**Dmel\CG9586 – Coiled-coil domain-containing protein 43, Drosophila melanogaster**

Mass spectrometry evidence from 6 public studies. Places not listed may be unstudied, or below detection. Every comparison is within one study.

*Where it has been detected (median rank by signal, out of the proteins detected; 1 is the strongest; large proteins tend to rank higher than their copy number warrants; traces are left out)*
- prepupa [no. 930 of 6900 (1 study)]
- larva [no. 1200 of 5000 (1 study)]
- testis [no. 1700 of 5700 (1 study)]
- head [no. 3800 of 6200 (2 studies, 3400 to 4200)]

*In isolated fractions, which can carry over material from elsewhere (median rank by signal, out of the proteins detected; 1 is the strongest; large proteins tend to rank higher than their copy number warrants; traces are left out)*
- L2-4 cells, final pellet [no. 960 of 3300 (1 study)]

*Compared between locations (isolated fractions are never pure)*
- jump muscle vs flight muscle — Drosophila melanogaster — 1.7x higher (n=2)